**B0336.3, C3H1-type domain-containing protein, Caenorhabditis elegans**

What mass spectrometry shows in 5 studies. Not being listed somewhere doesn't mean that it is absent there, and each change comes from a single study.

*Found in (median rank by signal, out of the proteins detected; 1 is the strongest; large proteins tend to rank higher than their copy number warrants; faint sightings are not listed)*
young adult [rank 1400 of 5400 (1 study)]
larva [rank 1700 of 3300 (1 study)]
whole body [rank 2500 of 4900 (2 studies, 2300 to 2700)]
dauer larva [rank 2000 of 3100 (1 study)]

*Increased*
UV-B (60 mJ/cm2, 6 h) vs mock treatment, in whole L1 larvae of Caenorhabditis elegans (wild type N2): 1.6-fold (n=5)
UV-B (60 mJ/cm2, 6 h) vs mock treatment, in whole L1 larvae of Caenorhabditis elegans lin-52(n771) mutants: 1.5-fold (n=5)

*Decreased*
day 15 vs day 1 of adulthood, wild type, in whole adult C. elegans worms: 1.6-fold (n=4)